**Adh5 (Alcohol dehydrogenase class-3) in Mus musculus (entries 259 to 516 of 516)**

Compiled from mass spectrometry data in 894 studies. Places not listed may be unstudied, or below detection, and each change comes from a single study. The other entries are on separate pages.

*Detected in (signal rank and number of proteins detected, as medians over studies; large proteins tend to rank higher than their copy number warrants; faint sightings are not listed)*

* muscle-tendon junction [rank 810 of 3400 (1 study)]
* induced regulatory T cells [rank 860 of 3800 (1 study)]
* intestinal epithelial cells [rank 1200 of 7300 (1 study)]
* frontal cortex [rank 910 of 4200 (3 studies, 620 to 1600)]
* tibialis anterior muscle [rank 620 of 1900 (4 studies, 280 to 820)]
* aortic arch [rank 620 of 1900 (2 studies, 530 to 720)]
* lung neutrophils [rank 900 of 4000 (2 studies, 820 to 980)]
* bone marrow-derived dendritic cells [rank 770 of 2900 (2 studies, 620 to 920)]
* hippocampal CA pyramidal cell layer [rank 880 of 3800 (1 study)]
* germinal vesicle oocytes [rank 890 of 3800 (2 studies, 480 to 1300)]
* cardiomyocytes [rank 580 of 1600 (4 studies, 420 to 790)]
* colon (Mus musculus with Citrobacter rodentium) [rank 1000 of 4700 (1 study)]
* colon absorptive progenitor cells [rank 590 of 1600 (1 study)]
* subcutaneous white adipose tissue [rank 1100 of 5900 (2 studies, 480 to 1800)]
* Purkinje cells [rank 760 of 2600 (1 study)]
* pericytes [rank 1100 of 5000 (1 study)]
* forepaw [rank 880 of 3500 (1 study)]
* type II pneumocytes [rank 610 of 1600 (1 study)]
* pelvis [rank 1200 of 6100 (1 study)]
* EpH4 cells [rank 650 of 1800 (1 study)]
* fibroblasts [rank 1200 of 6400 (2 studies, 660 to 1800)]
* forearm bone [rank 1200 of 6400 (1 study)]
* blood plasma [rank 480 of 960 (3 studies, 470 to 490)]
* tail tendon [rank 750 of 2300 (1 study)]
* femur [rank 1200 of 6200 (1 study)]
* tendon [rank 860 of 3000 (2 studies, 840 to 890)]
* tear fluid [rank 590 of 1300 (2 studies)]
* lacrimal gland [rank 630 of 1500 (1 study)]
* Hoxb8-derived neutrophils [rank 1000 of 3900 (1 study)]
* suprachiasmatic nucleus [rank 650 of 1500 (1 study)]
* lung tumor-derived cells [rank 720 of 1800 (1 study)]
* lung adenocarcinoma cells [rank 1300 of 5500 (1 study)]
* round spermatids [rank 1300 of 6100 (2 studies, 1200 to 1400)]
* bone marrow [rank 1100 of 4400 (4 studies, 890 to 1600)]
* superior mesenteric artery [rank 840 of 2400 (1 study)]
* CLU177 cells [rank 1100 of 4100 (1 study)]
* pancreatic beta cells [rank 900 of 2700 (2 studies, 530 to 1300)]
* Th2 cells [rank 1500 of 7200 (2 studies, 940 to 2000)]
* bone marrow inflammatory monocytes [rank 1400 of 6700 (1 study)]
* cerebrospinal fluid [rank 770 of 1900 (3 studies, 730 to 920)]
* hepatoma cells [rank 1700 of 8600 (1 study)]
* osteoclasts [rank 1000 of 3400 (1 study)]
* KPK cells [rank 1100 of 3700 (1 study)]
* RAW264.7 cells (Mus musculus with Streptococcus suis) [rank 950 of 2800 (1 study)]
* blood myeloid cells [rank 1400 of 6000 (1 study)]
* large intestine [rank 1500 of 7300 (1 study)]
* pulmonary artery smooth muscle cells [rank 860 of 2200 (1 study)]
* bone marrow stromal cells [rank 520 of 800 (1 study)]
* hippocampal slice culture [rank 760 of 1700 (1 study)]
* colon secretory progenitor cells [rank 620 of 1100 (1 study)]
* back skin [rank 1100 of 3600 (1 study)]
* primary myoblasts [rank 1300 of 5000 (2 studies, 990 to 1700)]
* small intestine epithelium [rank 1200 of 4200 (2 studies, 1100 to 1400)]
* bone marrow-derived dendritic cells (Mus musculus with Murine coronavirus) [rank 960 of 2600 (1 study)]
* full-grown oocytes [rank 1100 of 3200 (2 studies, 460 to 1700)]
* colon enterocytes [rank 740 of 1500 (1 study)]
* Pfa1 embryonic fibroblasts [rank 840 of 1900 (1 study)]
* medial prefrontal cortex [rank 960 of 2400 (1 study)]
* gonadal adipose tissue [rank 1600 of 6400 (1 study)]
* alveolar macrophages [rank 1300 of 4000 (1 study)]
* mini-oocytes [rank 1500 of 6000 (1 study)]
* small mesenteric artery [rank 650 of 1100 (1 study)]
* Neuro-2a cells [rank 1700 of 6900 (3 studies, 1000 to 3700)]
* skin [rank 1000 of 2600 (4 studies, 510 to 1300)]
* kidney medullary cells [rank 1400 of 4200 (1 study)]
* mixed forebrain culture [rank 1200 of 3300 (1 study)]
* motor cortex [rank 970 of 2100 (1 study)]
* saliva [rank 1100 of 2700 (1 study)]
* C2C12 myotubes [rank 1300 of 3700 (4 studies, 560 to 2500)]
* lymph node fibroblastic reticular cells [rank 1100 of 2800 (1 study)]
* middle cerebral artery [rank 730 of 1100 (1 study)]
* gastric epithelial cells [rank 1500 of 4400 (1 study)]
* skeletal muscle fibers [rank 1000 of 1800 (1 study)]
* mast cells [rank 2000 of 6600 (1 study)]
* ascites [rank 920 of 1500 (2 studies, 630 to 1200)]
* muscle satellite cells [rank 1300 of 2700 (1 study)]
* monocytic MDSCs [rank 1100 of 1900 (1 study)]
* abscess interface (Mus musculus with Staphylococcus aureus) [rank 1200 of 2200 (1 study)]
* kidney cortex [rank 1100 of 1800 (1 study)]
* podocytes [rank 1900 of 5500 (2 studies, 460 to 3400)]
* hematopoietic stem cells [rank 1000 of 1500 (3 studies, 300 to 1000)]
* colon epithelium (Mus musculus with Citrobacter rodentium) [rank 2300 of 6300 (1 study)]
* liver-recruited macrophages [rank 2200 of 4600 (1 study)]
* ML-1 cells [rank 2800 of 7000 (1 study)]
* KP-1 cells [rank 2100 of 3600 (1 study)]
* hippocampal graft (Homo sapiens with Mus musculus) [rank 3300 of 7600 (1 study)]
* dentate gyrus [rank 2400 of 3800 (2 studies, 1900 to 2900)]
* MIN6 cells [rank 3000 of 5600 (2 studies, 1400 to 4700)]
* mammary xenograft tumor (Homo sapiens with Mus musculus) [rank 5100 of 8100 (1 study)]
* glomeruli [rank 5900 of 9700 (1 study)]

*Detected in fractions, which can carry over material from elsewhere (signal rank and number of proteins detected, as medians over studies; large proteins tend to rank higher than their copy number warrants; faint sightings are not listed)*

* liver, post-nuclear supernatant [rank 130 of 3800 (1 study)]
* hepatocytes, culture medium [rank 82 of 1400 (1 study)]
* liver, membranes [rank 140 of 3500 (1 study)]
* mesothelial cells, cytosol [rank 160 of 4200 (1 study)]
* liver, extracellular vesicles [rank 91 of 1400 (1 study)]
* stem cells, chromatin [rank 180 of 4300 (1 study)]
* embryonic stem cells, cytosol [rank 170 of 3300 (1 study)]
* liver, extracellular matrix [rank 190 of 2800 (1 study)]
* hippocampus, cytosol [rank 360 of 7800 (1 study)]
* primary hepatocytes, culture medium [rank 220 of 2900 (1 study)]
* liver, cytoplasm [rank 340 of 6600 (1 study)]
* brain microvessels, microvascular fragments [rank 410 of 9100 (1 study)]
* embryonic fibroblasts, cytoplasm [rank 200 of 2000 (1 study)]
* MH-S cells, extracellular vesicles [rank 310 of 4300 (1 study)]
* cortical neuron neurites, neurites [rank 320 of 4500 (1 study)]
* cerebral cortex, cytosol [rank 450 of 8200 (1 study)]
* pancreatic cancer cells, culture medium [rank 260 of 2800 (1 study)]
* gastrocnemius muscle, soluble fraction [rank 330 of 4300 (1 study)]
* frontal cortex, synaptosomes [rank 290 of 3000 (1 study)]
* bone marrow, cytoplasm [rank 460 of 7300 (1 study)]
* Melan-A cells, extracellular vesicles [rank 160 of 830 (1 study)]
* astrocytes, culture medium [rank 330 of 3400 (1 study)]
* retina outer nuclear layer, outer nuclear layer [rank 330 of 3200 (1 study)]
* skeletal muscle, cytosol [rank 230 of 1500 (1 study)]
* bone marrow-derived macrophages, culture medium [rank 220 of 1200 (1 study)]
* heart left ventricle, soluble fraction [rank 430 of 3800 (1 study)]
* retina photoreceptor segments, photoreceptor segments [rank 380 of 3000 (1 study)]
* embryonic stem cells, nucleus [rank 450 of 4200 (1 study)]
* small intestinal epithelial cells, cytosol [rank 520 of 4900 (1 study)]
* hippocampus, soluble fraction [rank 280 of 1500 (1 study)]
* skeletal muscle, soluble fraction [rank 420 of 3100 (1 study)]
* embryonic stem cells, cell surface [rank 240 of 1000 (1 study)]
* cortical neuron soma, soma [rank 610 of 5800 (1 study)]
* bone marrow neutrophils, neutrophil extracellular traps [rank 560 of 4600 (1 study)]
* cortical neurons, axons [rank 290 of 1100 (1 study)]
* lung, extracellular vesicles [rank 450 of 2600 (1 study)]
* cultured cancer cell lines, extracellular vesicles [rank 320 of 1400 (1 study)]
* striatum, synaptosomes [rank 790 of 7800 (1 study)]
* cerebral cortex, synaptoneurosomes [rank 830 of 8600 (1 study)]
* MIN6 cells, extracellular vesicles [rank 310 of 1100 (1 study)]
* iKras PDAC cells, OOPS organic phase [rank 500 of 2800 (1 study)]
* cortical cultures, culture medium (Mus musculus with Human alphaherpesvirus 1) [rank 490 of 2600 (1 study)]
* epiblast stem cells, chromatin [rank 650 of 4000 (1 study)]
* T-cell blasts, exosomes [rank 610 of 3500 (1 study)]
* C2C12 cells, cytoplasm [rank 870 of 6900 (1 study)]
* cortical cultures, culture medium [rank 520 of 2500 (1 study)]
* tail tendon, soluble fraction [rank 530 of 2600 (1 study)]
* hepatic stellate cells, cytosol [rank 600 of 3100 (1 study)]
* 8661 pancreatic cancer cells, culture medium [rank 550 of 2600 (1 study)]
* brain, synaptoneurosomes [rank 700 of 4300 (1 study)]
* reprogrammed hepatocytes, culture medium [rank 440 of 1700 (1 study)]
* T-cell blasts, T-cell immunological synaptosomes [rank 640 of 3300 (1 study)]
* 9091 pancreatic cancer cells, culture medium [rank 590 of 2700 (1 study)]
* brain and spinal cord, myelin [rank 740 of 4400 (1 study)]
* liver, mitochondria [rank 590 of 2700 (1 study)]
* kidney, extracted fraction [rank 550 of 2300 (1 study)]
* primary hepatocytes, insoluble fraction [rank 550 of 2200 (1 study)]
* bone marrow neutrophils, neutrophil extracellular traps (Mus musculus with SFTS virus) [rank 780 of 4200 (1 study)]
* cancer-associated fibroblasts, culture medium [rank 720 of 3400 (1 study)]
* heart, membranes [rank 860 of 4900 (1 study)]
* brain, mitochondria [rank 630 of 2400 (1 study)]
* cerebral cortex, synaptosomes [rank 1000 of 6400 (2 studies, 810 to 1300)]
* heart, mitochondria [rank 590 of 2000 (1 study)]
* inferior colliculus, synaptosome-enriched P2 fraction [rank 950 of 4700 (1 study)]
* gonadal white adipocytes, culture medium [rank 1200 of 6900 (1 study)]
* embryonic stem cells, chromatin [rank 860 of 3500 (3 studies, 750 to 920)]
* brain, synaptic vesicles [rank 820 of 3100 (1 study)]
* synaptosomes [rank 810 of 3000 (1 study)]
* early differentiated embryonic stem cells, chromatin [rank 1000 of 4200 (1 study)]
* spinal cord, insoluble fraction [rank 1000 of 3800 (1 study)]
* hippocampus, synaptosomes [rank 1200 of 5000 (3 studies, 940 to 1300)]
* liver, nuclear extract [rank 1400 of 6500 (1 study)]
* primary myoblasts, cytoplasm [rank 1100 of 3800 (1 study)]
* brown adipose tissue, mitochondria [rank 1300 of 4300 (1 study)]
* brain endothelial cells, extracellular vesicles [rank 1400 of 4900 (1 study)]
* brain, membranes [rank 1400 of 4600 (1 study)]
* mesothelial cells, membranes [rank 1700 of 6000 (1 study)]
* bone marrow, membranes [rank 2100 of 8500 (1 study)]
* lung, nuclear extract [rank 2100 of 7400 (1 study)]

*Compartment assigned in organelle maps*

* cytosol [E14TG2a cells, RAW264.7 cells]
* cytoplasm [liver]

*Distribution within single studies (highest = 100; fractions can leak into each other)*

* liver 100, kidney 46, cerebellum 36, heart 35, down to telencephalon 32
* liver 100, kidney 39, brain 21
* thymus 100, spleen 97, kidney 41, lung 32
* 4-cell embryo 100, late 2-cell embryo 98, morula 85, late 1-cell embryo 84, down to blastocyst 40
* liver 100, kidney 39, brain 25
* liver 100, skeletal muscle 48, kidney 44, stomach 40, down to lung 15
* fractions of neural stem cells: cytosol 100, whole 44, nucleus 2
* cone photoreceptors 100, rod photoreceptors 66, retina 25
* fractions of 4T1 cells: small extracellular vesicles 100, large extracellular vesicles 95, 2800 g pellet 66, blebbisomes 47, down to motile vesicles 36

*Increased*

* trametinib plus nintedanib (3 days) vs untreated [secreted proteins in concentrated culture supernatant of mouse 9091 pancreatic cancer cells]: 2.8x (n=3)
* trametinib plus nintedanib (7 days) vs untreated [secreted proteins in concentrated culture supernatant of mouse 9091 pancreatic cancer cells]: 3.1x (n=3)
* mTOR inhibitor (5 days) vs normal E4.5 [single pre-implantation mouse embryos]: 1.8x (n=4)
* 5 days after Trypanosoma brucei brucei infection vs before infection, in haptoglobin-knockout mice [blood plasma of haptoglobin-knockout mice]: 1.7x (n=4)
* day 3 vs day 0 of reprogramming, wild-type [mouse embryonic fibroblasts and early iPSC colonies during reprogramming with Yamanaka factors]: 2.3x (n=3)
* day 3 vs day 0 of reprogramming, CYLD-deficient [mouse embryonic fibroblasts and early iPSC colonies during reprogramming with Yamanaka factors]: 1.7x (n=3)
* alcohol-containing diet vs pair-fed control diet [laser-microdissected crypts of the ileum of adult C57BL mice]: 6.7x (n=7)
* differentiated enterocyte-like state (Wnt inhibition with IWP-2) vs crypt-like state (Wnt stimulation with CHIR99021) [mini-gut organoids grown from mouse Lgr5+ intestinal stem cells in Matrigel]: 1.9x (n=3)
* differentiated (Wnt inhibition, IWP-2) vs crypt-like (Wnt stimulation, CHIR99021) [mini-gut organoids grown in Matrigel from mouse Lgr5+ intestinal stem cells]: 1.9x (n=3)
* postnatal day 1 vs embryonic day 15.5, wild type [whole lenses of postnatal day 1 C57BL/6J mice vs whole lenses of embryonic day 15.5 C57BL/6J mice]: 1.3x (n=3)
* NPLC0393 vs no NPLC0393, both with CCl4 [liver of male C57BL/6 mice]: 1.4x (n=3)
* 4 weeks vs 1 week of age [liver of C57BL/6J mice]: 1.7x (n=10)
* 8F mini-oocytes (day 21) vs in vivo fully grown oocytes [oocyte-like cells (mini-oocytes) induced in culture from mouse embryonic stem cells vs fully grown oocytes collected from ovaries of mice]: 1.7x (n=3)
* IFN-γ activation vs resting [phagosomes isolated from RAW264.7 mouse macrophages]: 2.2x (n=3)

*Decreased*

* angiotensin II infusion vs saline [aorta segments of adult male Apoe-/- mice]: 2.1x (n=48)
* LPS + IL-4 stimulation vs naive [primary B cells from mouse lymph nodes, activated in culture]: 1.7x (n=3)
* anti-CD40 + IL-4 (40 h) vs naive [B cells purified from lymph nodes of adult C57BL/6 mice]: 1.8x (n=3)
* anti-IgM + anti-CD40 + IL-4 (40 h) vs naive [B cells purified from lymph nodes of adult C57BL/6 mice]: 1.6x (n=3)
* anti-IgM + IL-4 (40 h) vs naive [B cells purified from lymph nodes of adult C57BL/6 mice]: 1.9x (n=3)
* blastocyst vs full-grown oocyte [blastocysts from C57BL/6J female x PWK/PhJ male mice, cultured in vitro from 8-cell embryos vs full-grown oocytes of C57BL/6J female mice]: 1.7x (n=2)
* 12 days after Trypanosoma brucei brucei infection vs before infection, in control Black mice [blood plasma of C57BL/6 (Black) mice]: 4.7x (n=3)
* 12 days after Trypanosoma brucei brucei infection vs before infection, in haptoglobin-knockout mice [blood plasma of haptoglobin-knockout mice]: 4.3x (n=3)
* CD3/CD28 activation for 24 h vs non-stimulated, empty vector [primary CD4+ T cells from mice transduced with an empty vector]: 1.5x (n=4)
* CD3/CD28 activation for 48 h vs non-stimulated, empty vector [primary CD4+ T cells from mice transduced with an empty vector]: 2x (n=4)
* CD3/CD28 stimulation for 48 h vs not stimulated, Foxk1 knockout [CD8+ T cells from wild-type mice]: 2.2x (n=4)
* wild-type C. rodentium-attached cells (6 dpi) vs uninfected [EpCAM+ colonic epithelial cells sorted from distal colon of C57BL/6 mice]: 1.8x (n=3)
* CRM12 C. rodentium-attached cells (6 dpi) vs uninfected [EpCAM+ colonic epithelial cells sorted from distal colon of C57BL/6 mice]: 2x (n=3)
* CYLD-deficient vs wild-type, day 3 of reprogramming [mouse embryonic fibroblasts and early iPSC colonies during reprogramming with Yamanaka factors]: 1.8x (n=3)
* CYLD-deficient vs wild-type, day 4 of reprogramming [mouse embryonic fibroblasts and early iPSC colonies during reprogramming with Yamanaka factors]: 1.9x (n=3)
* COX10 knockout vs wild type [gastrocnemius muscle of adult male mice]: 1.8x (n=3)
* Rbm20-R636Q homozygous (DCM) vs wild type, both given PBS [hearts of mice]: 1.4x (n=4)
* LPS (24 h) vs untreated [immortalized mouse macrophages (wild type)]: 1.8x (n=3)
* LPS (6 h) vs untreated, in MARCKS knockout cells [immortalized mouse macrophages with CRISPR MARCKS knockout]: 2.1x (n=3)
* LPS (24 h) vs untreated, in MARCKS knockout cells [immortalized mouse macrophages with CRISPR MARCKS knockout]: 1.9x (n=3)
* wild-type Citrobacter rodentium infection vs uninfected [intestinal epithelial cells isolated from the colon of mice]: 1.3x (n=2)
* unilateral ureteral obstruction vs sham operation [kidney of adult mice]: 2.9x (n=5)
* DEN-induced tumor vs saline-treated liver [mitochondria isolated from liver of adult C3H/HeJ mice]: 2.3x (n=8)
* DEN-induced tumor vs nontumor tissue of DEN-treated mice [mitochondria isolated from liver of adult C3H/HeJ mice]: 1.7x (n=9)
* hepatocyte-specific HyD-LIR-Venus expression (Alb-Cre) vs HyD-LIR flox/flox control without Cre [livers of 5-week-old HyD-LIR flox/flox mice]: 2.1x
* CDAHFD vs regular chow [liver of mice]: 1.8x (n=6)
* CCl4 vs olive oil control [liver of male C57BL/6 mice]: 1.6x (n=3)
* MYC-driven hepatocellular carcinoma (MYC on) vs normal liver (MYC off) [liver of LAP-tTA/tetO-MYC mice]: 2.1x (n=9)
* liver-specific Lonp1 knockout vs wild type [liver of mice]: 1.9x (n=3)
* Adh5 knockout vs wild type, both bleomycin-treated [lung of adult C57BL/6J mice]: 2.5x (n=3)
* osmotic stress (sucrose 450 mosm/L, 24 h) vs control medium, both mock transfected [mouse embryonic fibroblast (MEF) cells]: 1.8x (n=5)
* osmotic stress (sucrose 450 mosm/L, 24 h) vs control medium, both Bpgm knockdown [mouse embryonic fibroblast (MEF) cells]: 1.5x (n=5)
* activated (CD11a-positive) vs control (CD11a-negative) CD4+ T cells, in wild-type mice [flow-sorted splenic CD4+ T cells from Plasmodium chabaudi-infected mice at day 6 of infection]: 1.8x (n=3)
* activated (CD11a-positive) vs control (CD11a-negative) CD4+ T cells, in P2rx7 knockout mice [flow-sorted splenic CD4+ T cells from Plasmodium chabaudi-infected mice at day 6 of infection]: 2.4x (n=3)
* smooth muscle-specific LRP1 knockout vs wild type [superior mesenteric artery of 14-week-old mice]: 2x (n=4)
* high-fat diet in low responders vs control diet [visceral white adipose tissue of adult male C57BL/6 mice]: 1.5x (n=6)

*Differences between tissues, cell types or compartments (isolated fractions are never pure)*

* MoVes vs small EVs [extracellular vesicles from mouse 4T1 breast cancer cells]: 2.5x lower (n=3)
* MoVes vs large EVs [extracellular vesicles from mouse 4T1 breast cancer cells]: 3.1x lower (n=3)
* brain capillary fraction vs whole brain lysate [Mus musculus]: 4.6x lower (n=4)
* cerebellum vs hippocampus, males [Mus musculus synaptic membranes]: 4x higher (n=4)
* secretory progenitors and deep crypt secretory cells vs stem cells [Mus musculus]: 1.6x lower (n=3)
* cTECs vs mTECs [Mus musculus]: 1.3x higher (n=3)
* distal vs proximal colon epithelium [Mus musculus]: 1.5x lower (n=4)
* dorsal spinal cord vs dorsal root ganglia [Mus musculus]: 1.7x higher (n=6)
* kidney vs brain [Mus musculus]: 1.8x higher (n=2)
* kidney vs brain [Mus musculus]: 1.5x higher (n=2)
* kidney vs liver, ZT4 [Mus musculus nuclear extract]: 3.2x lower (n=3)
* kidney vs liver, ZT7 [Mus musculus nuclear extract]: 1.8x lower (n=3)
* left atrium vs left ventricle [heart tissue of mice]: 1.8x lower (n=3)
* Lgr5-high cells vs Lgr5-low cells [Mus musculus]: 1.6x higher (n=12)
* liver vs kidney [Mus musculus]: 2x higher (n=4)
* liver vs brain [Mus musculus]: 4.8x higher (n=2)
* pericentric heterochromatin vs whole nuclei, liver [Mus musculus liver]: quantified only in liver nuclei (n=3)
* liver vs brain [Mus musculus]: 3.9x higher (n=2)
* lung vs liver [Mus musculus membranes]: 7.2x lower (n=3)
* lung vs liver, ZT10 [Mus musculus nuclear extract]: 5.4x lower (n=3)
* nucleus vs whole cell input [mouse neural stem cells]: 18x lower (n=4)
* nucleus vs cytosol [mouse neural stem cells]: 42x lower (n=4)
* sorted mast cells vs total peritoneal exudate cells [Mus musculus]: 2x higher (n=6)
* right atrium vs right ventricle [heart tissue of mice]: 1.7x lower (n=3)
* epithelial cell-enriched fraction vs whole jejunum tissue [Mus musculus]: 1.8x lower (n=9)
* exosomes vs parental cell lysate [Mus musculus T-cell blasts]: 2.5x lower (n=3)

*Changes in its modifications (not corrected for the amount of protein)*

* S247 phosphorylation (P28474): JAK2 V617F vs wild-type JAK2, both untreated [mouse Ba/F3 pro-B cells expressing JAK2]: quantified only in V617F untreated (n=4)
* S247 phosphorylation (P28474): ruxolitinib and EPO vs EPO alone, wild-type JAK2 [mouse Ba/F3 pro-B cells expressing JAK2]: quantified only in WT RUX+EPO (n=4)